Zinc finger, PHD-type protein (RHTO_04360), Rhodotorula toruloides

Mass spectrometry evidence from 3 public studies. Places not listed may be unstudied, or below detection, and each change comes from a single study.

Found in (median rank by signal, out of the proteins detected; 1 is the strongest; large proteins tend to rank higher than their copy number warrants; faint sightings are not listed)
cultured cells  no. 1300 of 2800 (3 studies, 630 to 1700)

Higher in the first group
Rhodotorula toruloides cells grown on xylose in batch bioreactors; adapted strain with 20 mmol/L H2O2 (171 h) vs parental strain without H2O2 (168 h), both in late stationary phase: 1.5x (n=3)

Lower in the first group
Rhodotorula toruloides CCT 7815 cells grown in batch bioreactors in chemically defined mineral medium; xylose vs glucose as carbon source, exponential phase: 8.5x (n=2)